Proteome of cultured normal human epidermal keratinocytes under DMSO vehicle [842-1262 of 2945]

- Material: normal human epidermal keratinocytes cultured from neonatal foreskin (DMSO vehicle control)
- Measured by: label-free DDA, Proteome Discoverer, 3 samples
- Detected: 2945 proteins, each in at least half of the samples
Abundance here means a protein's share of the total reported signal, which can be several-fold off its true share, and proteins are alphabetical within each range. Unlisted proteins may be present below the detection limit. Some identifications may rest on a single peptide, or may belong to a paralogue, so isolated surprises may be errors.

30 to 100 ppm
Gene	Accession	Protein name
A0A096LPI6	A0A096LPI6	Utp12 domain-containing protein
A2ML1	A8K2U0	Alpha-2-macroglobulin-like protein 1
AARS1	P49588	Alanine--tRNA ligase, cytoplasmic
ABCD3	P28288	ATP-binding cassette sub-family D member 3
ACAD9	Q9H845	Complex I assembly factor ACAD9, mitochondrial
ACADM	Q5T4U5	Acyl-Coenzyme A dehydrogenase, C-4 to C-12 straight chain, isoform CRA_a
ACIN1	Q9UKV3	Apoptotic chromatin condensation inducer in the nucleus
ACSL1	E7EPM6	Long-chain-fatty-acid--CoA ligase 1
ACTL6A	O96019	Actin-like protein 6A
ACTN2	A0A494C1A0	Alpha-actinin-2
ADAM10	O14672	Disintegrin and metalloproteinase domain-containing protein 10
AFG3L2	Q9Y4W6	Mitochondrial inner membrane m-AAA protease component AFG3L2
AGRN	O00468	Agrin
AK3	Q9UIJ7	GTP:AMP phosphotransferase AK3, mitochondrial
AKAP13	A0A087WTD7	A-kinase anchor protein 13
AMOTL2	Q9Y2J4	Angiomotin-like protein 2
ANPEP	P15144	Aminopeptidase N
ANXA8	P13928	Annexin A8
AP1B1	Q10567	AP-1 complex subunit beta-1
AP1G1	O43747	AP-1 complex subunit gamma-1
AP2A2	O94973	AP-2 complex subunit alpha-2
APOL2	Q9BQE5	Apolipoprotein L2
ARF6	P62330	ADP-ribosylation factor 6
ARHGDIA	P52565	Rho GDP-dissociation inhibitor 1
ARL1	P40616	ADP-ribosylation factor-like protein 1
ARRDC1	Q5T371	Arrestin domain-containing protein 1
ASPH	Q12797	Aspartyl/asparaginyl beta-hydroxylase
ATAD3A	Q9NVI7	ATPase family AAA domain-containing protein 3A
ATP5IF1	Q9UII2	ATPase inhibitor, mitochondrial
ATP5ME	P56385	ATP synthase F(0) complex subunit e, mitochondrial
ATP5MF-PTCD1	G3V325	ATP5MF-PTCD1 readthrough
ATP5MK	Q96IX5	ATP synthase F(0) complex subunit k, mitochondrial
ATP6V0C	P27449	V-type proton ATPase 16 kDa proteolipid subunit c
ATP6V1D	G3V2S6	V-type proton ATPase subunit D
ATP6V1G1	O75348	V-type proton ATPase subunit G 1
BAD	Q92934	Bcl2-associated agonist of cell death
BAIAP2	Q9UQB8	BAR/IMD domain-containing adapter protein 2
BAK1	Q16611	Bcl-2 homologous antagonist/killer
BCLAF1	Q9NYF8	Bcl-2-associated transcription factor 1
BOP1	Q14137	Ribosome biogenesis protein BOP1
BRD10	Q5HYC2	Uncharacterized bromodomain-containing protein 10
BRIX1	Q8TDN6	Ribosome biogenesis protein BRX1 homolog
CAND1	Q86VP6	Cullin-associated NEDD8-dissociated protein 1
CAPG	P40121	Macrophage-capping protein
CAPZA2	P47755	F-actin-capping protein subunit alpha-2
CAVIN3	Q969G5	Caveolae-associated protein 3
CCAR1	Q8IX12	Cell division cycle and apoptosis regulator protein 1
CCDC47	Q96A33	PAT complex subunit CCDC47
CD109	Q6YHK3	CD109 antigen
CD81	E9PRJ8	Tetraspanin
CDC37	Q16543	Hsp90 co-chaperone Cdc37
CDC5L	Q99459	Cell division cycle 5-like protein
CDH3	P22223	Cadherin-3
CDK11A	Q9UQ88	Cyclin-dependent kinase 11A
CENPE	Q02224	Centromere-associated protein E
CEPT1	A0A0C4DGS9	Choline/ethanolaminephosphotransferase 1
CHCHD3	C9JRZ6	MICOS complex subunit
CHERP	Q8IWX8	Calcium homeostasis endoplasmic reticulum protein
CLIC1	O00299	Chloride intracellular channel protein 1
CMAS	Q8NFW8	N-acylneuraminate cytidylyltransferase
CNIH4	Q9P003	Protein cornichon homolog 4
COL7A1	Q02388	Collagen alpha-1(VII) chain
COPB1	P53618	Coatomer subunit beta
COPB2	P35606	Coatomer subunit beta'
COPG1	Q9Y678	Coatomer subunit gamma-1
COPS5	Q92905	COP9 signalosome complex subunit 5
COX6C	P09669	Cytochrome c oxidase subunit 6C
CPOX	P36551	Oxygen-dependent coproporphyrinogen-III oxidase, mitochondrial
CRYZ	Q08257	Quinone oxidoreductase
CSNK2A1	E7EU96	Casein kinase II subunit alpha
CUL4B	Q13620	Cullin-4B
CXADR	P78310	Coxsackievirus and adenovirus receptor
CYFIP1	Q7L576	Cytoplasmic FMR1-interacting protein 1
CYP51A1	Q16850	Lanosterol 14-alpha demethylase
DCBLD2	Q96PD2	Discoidin, CUB and LCCL domain-containing protein 2
DDB1	Q16531	DNA damage-binding protein 1
DDR1	Q08345	Epithelial discoidin domain-containing receptor 1
DDX17	A0A1W2PQ51	Probable ATP-dependent RNA helicase DDX17
DDX23	Q9BUQ8	Probable ATP-dependent RNA helicase DDX23
DDX27	Q96GQ7	Probable ATP-dependent RNA helicase DDX27
DDX3X	O00571	ATP-dependent RNA helicase DDX3X
DDX41	J3KNN5	Probable ATP-dependent RNA helicase DDX41
DDX46	A0A0C4DG89	Probable ATP-dependent RNA helicase DDX46
DENR	O43583	Density-regulated protein
DHRS1	Q96LJ7	Dehydrogenase/reductase SDR family member 1
DKC1	O60832	H/ACA ribonucleoprotein complex subunit DKC1
DNAJA2	O60884	DnaJ homolog subfamily A member 2
DNAJC13	O75165	DnaJ homolog subfamily C member 13
DNAJC5	Q9H3Z4	DnaJ homolog subfamily C member 5
DPM1	H0Y368	Dolichol-phosphate mannosyltransferase subunit 1
DPYSL2	Q16555	Dihydropyrimidinase-related protein 2
DSTN	P60981	Destrin
DTYMK	P23919	Thymidylate kinase
DYDC2	A0A0A0MRQ7	DPY30 domain-containing protein 2
ECI2	A0A0C4DGA2	Enoyl-CoA delta isomerase 2, mitochondrial
EEF1D	P29692	Elongation factor 1-delta
EFNB1	P98172	Ephrin-B1
EHD2	Q9NZN4	EH domain-containing protein 2
EIF2S3	P41091	Eukaryotic translation initiation factor 2 subunit 3
EIF3E	P60228	Eukaryotic translation initiation factor 3 subunit E
EIF6	P56537	Eukaryotic translation initiation factor 6
ELL2	O00472	RNA polymerase II elongation factor ELL2
ELOVL1	Q9BW60	Very long chain fatty acid elongase 1
EMC2	Q15006	ER membrane protein complex subunit 2
EMD	P50402	Emerin
ENDOD1	O94919	Endonuclease domain-containing 1 protein
ERAP1	Q9NZ08	Endoplasmic reticulum aminopeptidase 1
ERG28	Q9UKR5	Ergosterol biosynthetic protein 28 homolog
ESYT2	A0A499FIX8	Extended synaptotagmin-2
EWSR1	B0QYK0	RNA-binding protein EWS
EXOC2	Q96KP1	Exocyst complex component 2
FABP5	Q01469	Fatty acid-binding protein 5
FADS2	O95864	Acyl-CoA 6-desaturase
FAM162A	F8W7Q4	Protein FAM162A
FAU	P62861	Ubiquitin-like FUBI-ribosomal protein eS30 fusion protein
FGFBP1	Q14512	Fibroblast growth factor-binding protein 1
FKBP2	P26885	Peptidyl-prolyl cis-trans isomerase FKBP2
FKBP8	Q14318	Peptidyl-prolyl cis-trans isomerase FKBP8
FUBP1	Q96AE4	Far upstream element-binding protein 1
G3BP1	Q13283	Ras GTPase-activating protein-binding protein 1
GABARAPL2	P60520	Gamma-aminobutyric acid receptor-associated protein-like 2
GALNT6	Q8NCL4	Polypeptide N-acetylgalactosaminyltransferase 6
GARRE1	O15063	Granule associated Rac and RHOG effector protein 1
GBA1	P04062	Lysosomal acid glucosylceramidase
GFM1	Q96RP9	Elongation factor G, mitochondrial
GIPC1	O14908	PDZ domain-containing protein GIPC1
GJB2	P29033	Gap junction beta-2 protein
GNA11	P29992	Guanine nucleotide-binding protein subunit alpha-11
GNA13	Q14344	Guanine nucleotide-binding protein subunit alpha-13
GOLGA4	H0Y6I0	Golgin subfamily A member 4
GOLGA7	Q7Z5G4	Golgin subfamily A member 7
GPD1L	Q8N335	Glycerol-3-phosphate dehydrogenase 1-like protein
GPI	A0A0A0MTS2	Glucose-6-phosphate isomerase
GPNMB	A0A3B3ISS6	Transmembrane glycoprotein NMB
GSTK1	Q9Y2Q3	Glutathione S-transferase kappa 1
GSTO1	P78417	Glutathione S-transferase omega-1
GTPBP4	Q9BZE4	GTP-binding protein 4
H1-10	Q92522	Histone H1.10
H3C1	P68431	Histone H3.1
HACD3	Q9P035	Very-long-chain (3R)-3-hydroxyacyl-CoA dehydratase 3
HARS2	B4DQ67	Probable histidine--tRNA ligase, mitochondrial
HID1	Q8IV36	Protein HID1
HMG20A	Q9NP66	High mobility group protein 20A
HMGA2	P52926	High mobility group protein HMGI-C
HMGCS2	P54868	Hydroxymethylglutaryl-CoA synthase, mitochondrial
HNRNPH2	P55795	Heterogeneous nuclear ribonucleoprotein H2
HP1BP3	Q5SSJ5	Heterochromatin protein 1-binding protein 3
HSPA4	P34932	Heat shock 70 kDa protein 4
HTATSF1	O43719	17S U2 SnRNP complex component HTATSF1
HUWE1	Q7Z6Z7	E3 ubiquitin-protein ligase HUWE1
IARS	J3KR24	Isoleucine--tRNA ligase, cytoplasmic
IDH3B	O43837	Isocitrate dehydrogenase [NAD] subunit beta, mitochondrial
IFITM1	P13164	Interferon-induced transmembrane protein 1
IKBIP	Q70UQ0	Inhibitor of nuclear factor kappa-B kinase-interacting protein
IL6ST	P40189	Interleukin-6 receptor subunit beta
ILVBL	A1L0T0	2-hydroxyacyl-CoA lyase 2
INTS4	F8WAA7	Integrator complex subunit 4
IPO5	O00410	Importin-5
JAGN1	Q8N5M9	Protein jagunal homolog 1
KANK2	Q63ZY3	KN motif and ankyrin repeat domain-containing protein 2
KARS1	Q15046	Lysine--tRNA ligase
KDSR	K7ERC8	3-ketodihydrosphingosine reductase
KGD4	P82909	Alpha-ketoglutarate dehydrogenase component 4
KIF5B	P33176	Kinesin-1 heavy chain
KPNA4	O00629	Importin subunit alpha-3
KRT34	A0A140TA69	Keratin, type I cuticular Ha4
KRT4	P19013	Keratin, type II cytoskeletal 4
KRT73	Q86Y46	Keratin, type II cytoskeletal 73
KRT74	Q7RTS7	Keratin, type II cytoskeletal 74
LAMC1	P11047	Laminin subunit gamma-1
LAMTOR3	Q9UHA4	Ragulator complex protein LAMTOR3
LAPTM4A	Q15012	Lysosomal-associated transmembrane protein 4A
LEMD2	Q8NC56	LEM domain-containing protein 2
LGALS1	P09382	Galectin-1
LIPA	A0A0A0MT32	Lysosomal acid lipase/cholesteryl ester hydrolase
LRP10	Q7Z4F1	Low-density lipoprotein receptor-related protein 10
LRP11	Q86VZ4	Low-density lipoprotein receptor-related protein 11
LRPAP1	P30533	Alpha-2-macroglobulin receptor-associated protein
LRRC8C	Q8TDW0	Volume-regulated anion channel subunit LRRC8C
LSM4	V9GZ56	U6 snRNA-associated Sm-like protein LSm4
LSR	Q86X29	Lipolysis-stimulated lipoprotein receptor
LTA4H	P09960	Leukotriene A-4 hydrolase
LZTS3	O60299	Leucine zipper putative tumor suppressor 3
M6PR	P20645	Cation-dependent mannose-6-phosphate receptor
MAGOH	P61326	Protein mago nashi homolog
MAGT1	Q9H0U3	Dolichyl-diphosphooligosaccharide--protein glycosyltransferase subunit MAGT1
MAN2A1	Q16706	Alpha-mannosidase 2
MAPK15	A0A1C7CYZ1	Mitogen-activated protein kinase 15
MAST4	H7C1I9	Microtubule-associated serine/threonine-protein kinase 4
MDH1	P40925	Malate dehydrogenase, cytoplasmic
ME2	P23368	NAD-dependent malic enzyme, mitochondrial
MICOS13	A0A140TA86	MICOS complex subunit MIC13
MLEC	Q14165	Malectin
MMUT	P22033	Methylmalonyl-CoA mutase, mitochondrial
MORC4	Q8TE76	MORC family CW-type zinc finger protein 4
MPZL1	O95297	Myelin protein zero-like protein 1
MROH2B	F5GZ06	Maestro heat-like repeat-containing protein family member 2B
MRPL24	Q96A35	Large ribosomal subunit protein uL24m
MRPS23	J3QLR8	28S ribosomal protein S23, mitochondrial
MT-ATP6	P00846	ATP synthase F(0) complex subunit a
MT-CO2	P00403	Cytochrome c oxidase subunit 2
NAT10	Q9H0A0	RNA cytidine acetyltransferase
NCEH1	A0A0R4J2G3	Arylacetamide deacetylase-like 1
NCSTN	Q92542	Nicastrin
NDC80	O14777	Kinetochore protein NDC80 homolog
NDFIP1	Q9BT67	NEDD4 family-interacting protein 1
NDFIP2	A0A0C4DGW0	NEDD4 family-interacting protein 2
NDRG1	Q92597	Protein NDRG1
NDUFA10	O95299	NADH dehydrogenase [ubiquinone] 1 alpha subcomplex subunit 10, mitochondrial
NDUFA11	Q86Y39	NADH dehydrogenase [ubiquinone] 1 alpha subcomplex subunit 11
NDUFA13	Q9P0J0	NADH dehydrogenase [ubiquinone] 1 alpha subcomplex subunit 13
NDUFA8	P51970	NADH dehydrogenase [ubiquinone] 1 alpha subcomplex subunit 8
NDUFA9	Q16795	NADH dehydrogenase [ubiquinone] 1 alpha subcomplex subunit 9, mitochondrial
NDUFB7	P17568	NADH dehydrogenase [ubiquinone] 1 beta subcomplex subunit 7
NIP7	Q9Y221	60S ribosome subunit biogenesis protein NIP7 homolog
NIPSNAP1	Q9BPW8	Protein NipSnap homolog 1
NOLC1	A0A0A0MRM9	Nucleolar and coiled-body phosphoprotein 1
NOTCH2	Q04721	Neurogenic locus notch homolog protein 2
NPTN	Q9Y639	Neuroplastin
NQO2	Q5TD07	Ribosyldihydronicotinamide dehydrogenase [quinone]
NRAS	P01111	GTPase NRas
NSF	P46459	Vesicle-fusing ATPase
NUDT21	O43809	Cleavage and polyadenylation specificity factor subunit 5
NUMA1	Q14980	Nuclear mitotic apparatus protein 1
NUP153	P49790	Nuclear pore complex protein Nup153
NUP205	Q92621	Nuclear pore complex protein Nup205
NUP93	Q8N1F7	Nuclear pore complex protein Nup93
OAS1	P00973	2'-5'-oligoadenylate synthase 1
OBI1	Q5W0B1	ORC ubiquitin ligase 1
OCIAD1	Q9NX40	OCIA domain-containing protein 1
P4HA1	P13674	Prolyl 4-hydroxylase subunit alpha-1
PAICS	P22234	Bifunctional phosphoribosylaminoimidazole carboxylase/phosphoribosylaminoimidazole succinocarboxamide synthetase
PALB2	Q86YC2	Partner and localizer of BRCA2
PARK7	Q99497	Parkinson disease protein 7
PAX3	P23760	Paired box protein Pax-3
PCBP2	Q15366	Poly(rC)-binding protein 2
PCMT1	P22061	Protein-L-isoaspartate(D-aspartate) O-methyltransferase
PDCD10	Q9BUL8	Programmed cell death protein 10
PDCD1LG2	Q9BQ51	Programmed cell death 1 ligand 2
PDP1	Q9P0J1	[Pyruvate dehydrogenase [acetyl-transferring]]-phosphatase 1, mitochondrial
PERP	Q96FX8	p53 apoptosis effector related to PMP-22
PFKL	P17858	ATP-dependent 6-phosphofructokinase, liver type
PFKP	Q01813	ATP-dependent 6-phosphofructokinase, platelet type
PGAM5	Q96HS1	Serine/threonine-protein phosphatase PGAM5, mitochondrial
PGRMC2	O15173	Membrane-associated progesterone receptor component 2
PIP4K2C	Q8TBX8	Phosphatidylinositol 5-phosphate 4-kinase type-2 gamma
PLD3	Q8IV08	5'-3' exonuclease PLD3
PLOD3	O60568	Multifunctional procollagen lysine hydroxylase and glycosyltransferase LH3
PLSCR1	O15162	Phospholipid scramblase 1
PMPCA	Q10713	Mitochondrial-processing peptidase subunit alpha
PMPCB	O75439	Mitochondrial-processing peptidase subunit beta
PNN	Q9H307	Pinin
PNPT1	Q8TCS8	Polyribonucleotide nucleotidyltransferase 1, mitochondrial
POFUT1	Q9H488	GDP-fucose protein O-fucosyltransferase 1
POLDIP2	Q9Y2S7	Polymerase delta-interacting protein 2
POTEKP	Q9BYX7	Putative beta-actin-like protein 3
PPA2	Q9H2U2	Inorganic pyrophosphatase 2, mitochondrial
PPIC	P45877	Peptidyl-prolyl cis-trans isomerase C
PPP1CB	P62140	Serine/threonine-protein phosphatase PP1-beta catalytic subunit
PPP2CB	P62714	Serine/threonine-protein phosphatase 2A catalytic subunit beta isoform
PRKAR1B	C9JSK5	cAMP-dependent protein kinase type I-beta regulatory subunit
PRPF40A	O75400	Pre-mRNA-processing factor 40 homolog A
PRPF6	O94906	Pre-mRNA-processing factor 6
PSAP	C9JIZ6	Prosaposin
PSMA5	P28066	Proteasome subunit alpha type-5
PSMB2	P49721	Proteasome subunit beta type-2
PSMB6	P28072	Proteasome subunit beta type-6
PSMD13	A0A087WUL9	26S proteasome non-ATPase regulatory subunit 13
PSMD14	O00487	26S proteasome non-ATPase regulatory subunit 14
PSMD4	P55036	26S proteasome non-ATPase regulatory subunit 4
PSMD6	Q15008	26S proteasome non-ATPase regulatory subunit 6
PTCD3	Q96EY7	Small ribosomal subunit protein mS39
PTGFRN	Q9P2B2	Prostaglandin F2 receptor negative regulator
PTGS2	P35354	Prostaglandin G/H synthase 2
PTK7	Q13308	Inactive tyrosine-protein kinase 7
PTPRF	P10586	Receptor-type tyrosine-protein phosphatase F
PTRH2	J3KQ48	Peptidyl-tRNA hydrolase 2, mitochondrial
PYGB	P11216	Glycogen phosphorylase, brain form
RAB31	Q13636	Ras-related protein Rab-31
RAB5A	P20339	Ras-related protein Rab-5A
RAB5B	P61020	Ras-related protein Rab-5B
RAB8A	P61006	Ras-related protein Rab-8A
RABGGTA	H0YLH3	Geranylgeranyl transferase type-2 subunit alpha
RARS1	P54136	Arginine--tRNA ligase, cytoplasmic
RBM25	P49756	RNA-binding protein 25
RBM3	P98179	RNA-binding protein 3
RBM39	Q14498	RNA-binding protein 39
RDH11	Q8TC12	Retinol dehydrogenase 11
RER1	Q5T091	Protein RER1
RNF149	Q8NC42	E3 ubiquitin-protein ligase RNF149
RNPS1	H3BMM9	RNA-binding protein with serine-rich domain 1
RPL24	P83731	Large ribosomal subunit protein eL24
RPL29	A0A3B3ITT5	60S ribosomal protein L29
RPL35	P42766	Large ribosomal subunit protein uL29
RPL7L1	Q6DKI1	Ribosomal protein uL30-like
RPLP2	P05387	Large ribosomal subunit protein P2
RPS10	P46783	Small ribosomal subunit protein eS10
RPS12	P25398	Small ribosomal subunit protein eS12
RPS19	P39019	Small ribosomal subunit protein eS19
RPS20	P60866	Small ribosomal subunit protein uS10
RPS23	P62266	Small ribosomal subunit protein uS12
RPS24	A0A2R8Y849	40S ribosomal protein S24
RPS25	P62851	Small ribosomal subunit protein eS25
RPS26	P62854	Small ribosomal subunit protein eS26
RPS27L	Q71UM5	Ribosomal protein eS27-like
RPSA	P08865	Small ribosomal subunit protein uS2
RRP1	P56182	Ribosomal RNA processing protein 1 homolog A
RRS1	Q15050	Ribosome biogenesis regulatory protein homolog
RTN3	O95197	Reticulon-3
RUVBL1	Q9Y265	RuvB-like 1
S100A11	P31949	Protein S100-A11
SACM1L	Q9NTJ5	Phosphatidylinositol-3-phosphatase SAC1
SAMM50	Q9Y512	Sorting and assembly machinery component 50 homolog
SAP18	O00422	Histone deacetylase complex subunit SAP18
SAR1A	Q9NR31	Small COPII coat GTPase SAR1A
SCAMP3	O14828	Secretory carrier-associated membrane protein 3
SEC11A	H0YNG3	Signal peptidase complex catalytic subunit SEC11
SEC61G	P60059	Protein transport protein Sec61 subunit gamma
SEPTIN2	Q15019	Septin-2
SERBP1	Q8NC51	SERPINE1 mRNA-binding protein 1
SET	Q01105	Protein SET
SF3A2	Q15428	Splicing factor 3A subunit 2
SF3B6	Q9Y3B4	Splicing factor 3B subunit 6
SFXN3	A0A1P0AYU5	Sidoreflexin
SH3BGRL3	Q5T123	SH3 domain-binding glutamic acid-rich-like protein 3
SIPA1	F6RY50	Signal-induced proliferation-associated protein 1
SLC1A4	P43007	Neutral amino acid transporter A
SLC20A1	Q8WUM9	Sodium-dependent phosphate transporter 1
SLC25A19	J3QL84	Mitochondrial thiamine pyrophosphate carrier
SLC35B2	Q8TB61	Adenosine 3'-phospho 5'-phosphosulfate transporter 1
SLC44A1	Q8WWI5	Choline transporter-like protein 1
SLC44A2	Q8IWA5	Choline transporter-like protein 2
SMARCA4	P51532	SWI/SNF-related matrix-associated actin-dependent regulator of chromatin subfamily A member 4
SMARCA5	O60264	SWI/SNF-related matrix-associated actin-dependent regulator of chromatin subfamily A member 5
SMC1A	Q14683	Structural maintenance of chromosomes protein 1A
SNRPF	P62306	Small nuclear ribonucleoprotein F
SNRPG	Q49AN9	Small nuclear ribonucleoprotein G
SNU13	A0A3B3IUA2	Ribonucloprotein
SORL1	Q92673	Sortilin-related receptor
SP110	Q9HB58	Sp110 nuclear body protein
SPCS1	Q9Y6A9	Signal peptidase complex subunit 1
SPRR1B	P22528	Cornifin-B
SPSB1	A2A276	SPRY domain-containing SOCS box protein 1
SPTLC2	O15270	Serine palmitoyltransferase 2
SQLE	Q14534	Squalene monooxygenase
SRP14	P37108	Signal recognition particle 14 kDa protein
SRSF10	O75494	Serine/arginine-rich splicing factor 10
SRSF4	Q08170	Serine/arginine-rich splicing factor 4
SSR3	C9JA28	Translocon-associated protein subunit gamma
STAT1	P42224	Signal transducer and activator of transcription 1-alpha/beta
STIP1	P31948	Stress-induced-phosphoprotein 1
STOML2	Q9UJZ1	Stomatin-like protein 2, mitochondrial
STT3B	Q8TCJ2	Dolichyl-diphosphooligosaccharide--protein glycosyltransferase subunit STT3B
STX12	Q86Y82	Syntaxin-12
STX6	O43752	Syntaxin-6
STXBP1	P61764	Syntaxin-binding protein 1
SUCLG2	Q96I99	Succinate--CoA ligase [GDP-forming] subunit beta, mitochondrial
SUN2	Q9UH99	SUN domain-containing protein 2
SUPT5H	O00267	Transcription elongation factor SPT5
SYPL1	Q16563	Synaptophysin-like protein 1
TAP2	Q03519	Antigen peptide transporter 2
TAPBP	A0A0G2JH37	Tapasin
TARDBP	A0A087WX29	TAR DNA-binding protein 43
TAX1BP1	Q86VP1	Tax1-binding protein 1
TBL2	Q9Y4P3	Transducin beta-like protein 2
TBL3	Q12788	Transducin beta-like protein 3
TERF2IP	H3BMI8	Telomeric repeat-binding factor 2-interacting protein 1
TIAL1	Q01085	Nucleolysin TIAR
TIGD7	Q6NT04	Tigger transposable element-derived protein 7
TIMM44	O43615	Mitochondrial import inner membrane translocase subunit TIM44
TM9SF2	Q99805	Transmembrane 9 superfamily member 2
TMCO1	Q9UM00	Calcium load-activated calcium channel
TMED5	Q9Y3A6	Transmembrane emp24 domain-containing protein 5
TMEM200A	Q86VY9	Transmembrane protein 200A
TMEM214	Q6NUQ4	Transmembrane protein 214
TMX2	Q9Y320	Thioredoxin-related transmembrane protein 2
TOMM70	O94826	Mitochondrial import receptor subunit TOM70
TOP2B	Q02880	DNA topoisomerase 2-beta
TPM4	P67936	Tropomyosin alpha-4 chain
TPRG1L	Q5T0D9	Tumor protein p63-regulated gene 1-like protein
TRIM25	Q14258	E3 ubiquitin/ISG15 ligase TRIM25
TRIM4	Q9C037	E3 ubiquitin-protein ligase TRIM4
TRMT10C	Q7L0Y3	tRNA methyltransferase 10 homolog C
TSFM	P43897	Elongation factor Ts, mitochondrial
TSPAN1	O60635	Tetraspanin-1
TST	Q16762	Thiosulfate sulfurtransferase
TUBA4A	P68366	Tubulin alpha-4A chain
TUBB3	Q13509	Tubulin beta-3 chain
TUT4	Q5TAX3	Terminal uridylyltransferase 4
TXNRD1	F8W809	Thioredoxin reductase 1, cytoplasmic
UBTF	E9PKP7	Nucleolar transcription factor 1
UCP3	F5H3N5	Mitochondrial uncoupling protein 3
UGCG	Q16739	Ceramide glucosyltransferase
UQCR10	Q9UDW1	Cytochrome b-c1 complex subunit 9
UQCRFS1	P47985	Cytochrome b-c1 complex subunit Rieske, mitochondrial
USP14	P54578	Ubiquitin carboxyl-terminal hydrolase 14
USP39	Q53GS9	Ubiquitin carboxyl-terminal hydrolase 39
VAMP7	P51809	Vesicle-associated membrane protein 7
VMP1	Q96GC9	Vacuole membrane protein 1
VPS35	Q96QK1	Vacuolar protein sorting-associated protein 35
VRK1	Q99986	Serine/threonine-protein kinase VRK1
WDFY1	Q8IWB7	WD repeat and FYVE domain-containing protein 1
WDR12	Q9GZL7	Ribosome biogenesis protein WDR12
WDR77	Q9BQA1	Methylosome protein WDR77
WWC3	Q9ULE0	Protein WWC3
XPO1	O14980	Exportin-1
YARS2	Q9Y2Z4	Tyrosine--tRNA ligase, mitochondrial
YWHAB	P31946	14-3-3 protein beta/alpha
ZFR	Q96KR1	Zinc finger RNA-binding protein
ZMPSTE24	O75844	CAAX prenyl protease 1 homolog
ZNF234	Q14588	Zinc finger protein 234

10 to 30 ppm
Gene	Accession	Protein name
ARF5	P84085	ADP-ribosylation factor 5
EEF1B2	P24534	Elongation factor 1-beta
EI24	E9PM05	Etoposide-induced protein 2.4 homolog
MAP4K4	E7ENQ1	Mitogen-activated protein kinase kinase kinase kinase 4
MTCH1	H0Y8C3	Mitochondrial carrier homolog 1
NUP155	O75694	Nuclear pore complex protein Nup155
PRXL2A	Q9BRX8	Peroxiredoxin-like 2A
RAB22A	Q9UL26	Ras-related protein Rab-22A
TGOLN2	O43493	Trans-Golgi network integral membrane protein 2
TMEM109	Q9BVC6	Voltage-gated monoatomic cation channel TMEM109